# Smurf1, E3 ubiquitin-protein ligase SMURF1 in Mus musculus [Q9CUN6]

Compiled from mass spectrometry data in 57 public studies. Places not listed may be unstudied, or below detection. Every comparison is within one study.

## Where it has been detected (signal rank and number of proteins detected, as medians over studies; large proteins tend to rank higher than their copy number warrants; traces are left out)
thoracic aorta | rank 610 of 7900 (1 study)
nucleus pulposus | rank 510 of 4300 (1 study)
right atrium | rank 850 of 5500 (2 studies, 800 to 910)
lung adenocarcinoma cells | rank 920 of 5500 (1 study)
subcutaneous adipose tissue | rank 1300 of 8700 (1 study)
sciatic nerve | rank 1500 of 7000 (3 studies, 1400 to 1500)
primary neurons | rank 1700 of 9200 (1 study)
visceral adipose tissue | rank 1700 of 8700 (1 study)
kidney glomerulus | rank 2000 of 8800 (1 study)
gonadal adipose tissue | rank 1800 of 6400 (1 study)
podocytes | rank 2000 of 7400 (1 study)
Hepa 1-6 cells | rank 2000 of 7800 (1 study)
gonadal white adipocytes | rank 2100 of 7600 (1 study)
subcutaneous white adipose tissue | rank 2000 of 7100 (2 studies, 1900 to 2200)
hypothalamus | rank 2000 of 6700 (2 studies, 1500 to 2600)
bone marrow | rank 2200 of 7600 (2 studies, 1400 to 2900)
left ventricle | rank 1800 of 5000 (2 studies, 1000 to 2500)
gastrocnemius muscle | rank 1600 of 3800 (2 studies, 1200 to 1900)
glomeruli | rank 2500 of 9700 (1 study)
C2C12 cells | rank 2200 of 7200 (1 study)
stomach | rank 2200 of 7100 (1 study)
retina | rank 2000 of 5800 (3 studies, 1500 to 2400)
3T3-L1 adipocytes | rank 1300 of 2200 (1 study)
spleen | rank 2400 of 7500 (3 studies, 1700 to 2500)
jejunum | rank 2300 of 6700 (2 studies, 2100 to 2500)
brain | rank 2400 of 5900 (8 studies, middle half 2100 to 2900)
brown adipose tissue | rank 2600 of 6000 (3 studies, 1200 to 3100)
adipose tissue | rank 2800 of 6500 (1 study)
ovary | rank 2700 of 5900 (1 study)
Pfa1 embryonic fibroblasts | rank 1900 of 2800 (1 study)
bEnd.3 cells | rank 2800 of 5600 (1 study)
kidney | rank 3500 of 7400 (3 studies, 1300 to 3800)
large intestine | rank 3600 of 7300 (1 study)
striatum | rank 3300 of 5100 (1 study)
CD8 T cells | rank 4000 of 6700 (3 studies, 3600 to 4900)
astrocytes | rank 3900 of 6100 (1 study)
MIN6 cells | rank 5000 of 8300 (1 study)
pluripotent stem cells | rank 4700 of 7000 (1 study)

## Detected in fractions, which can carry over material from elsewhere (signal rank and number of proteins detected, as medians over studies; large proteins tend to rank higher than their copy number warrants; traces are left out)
C2C12 cells, cytoplasm | rank 1800 of 6900 (1 study)
gonadal white adipocytes, culture medium | rank 2000 of 6900 (1 study)

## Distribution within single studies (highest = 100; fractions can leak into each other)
bone marrow 100, gonadal adipose tissue 98, lung 95, subcutaneous white adipose tissue 84, down to large intestine 34
sciatic nerve 100, dorsal spinal cord 42
fractions of 4T1 cells: small extracellular vesicles 100, motile vesicles 45, blebbisomes 11, large extracellular vesicles 9, down to 2800 g pellet 3

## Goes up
Dot1l knockout vs wild type, in mouse CD8 T cells activated and expanded in culture for 8 days: 1.5-fold (n=4)
bleomycin-induced fibrosis at day 28 vs healthy day 0, in lung tissue of mice: 1.7-fold (n=4)
ERK inhibitor (24 h) vs DMSO, in primary myoblasts isolated from mouse gastrocnemius muscle and expanded in culture: 2.1-fold (n=3)

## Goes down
4 weeks vs 1 week of age, in brain of C57BL/6J mice: 2.4-fold (n=9)
200 nM halofuginone (5 h) vs untreated, in eIF2α S/S cells, in mouse embryonic fibroblasts with wild-type eIF2α (S/S): 1.6-fold (n=2)
200 nM halofuginone (5 h) vs untreated, in eIF2α A/A cells, in mouse embryonic fibroblasts with non-phosphorylatable eIF2α (S51A, A/A): 1.6-fold (n=2)
6-AN/Cys@ZIF-8 (24 h) vs untreated, in mouse Hepa1-6 hepatoma cells: 1.5-fold (n=4)
4 weeks vs 1 week of age, in kidney of C57BL/6J mice: 1.7-fold (n=10)
4 weeks vs 1 week of age, in spleen of C57BL/6J mice: 1.8-fold (n=10)

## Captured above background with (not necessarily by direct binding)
PSD95-TurboID in stratum oriens vs control TurboID, in biotinylated proteins captured from hippocampal CA1 of mice: 4.8-fold (n=4)
PSD95-TurboID in stratum radiatum vs control TurboID, in biotinylated proteins captured from hippocampal CA1 of mice: 7.2-fold (n=4)

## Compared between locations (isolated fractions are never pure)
MoVes vs small EVs, in extracellular vesicles from mouse 4T1 breast cancer cells: 2-fold lower (n=3)
brain capillary fraction vs whole brain lysate, in Mus musculus: 1.6-fold higher (n=4)
villi vs crypts, both pair-fed, in Mus musculus: 1.8-fold lower (n=7)

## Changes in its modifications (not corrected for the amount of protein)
S200 phosphorylation (Q9CUN6): pilocarpine-induced status epilepticus vs mock treatment, both 4 h after, diazepam given to both, in hippocampus of adult male C57BL/6N mice: 1.3-fold lower (n=4)
Y251 phosphotyrosine (Q9CUN6): Fgfr2 lacking exon 18 vs full-length Fgfr2, in mouse NMuMG mammary epithelial cells stably expressing the indicated construct: 2.1-fold higher (n=3)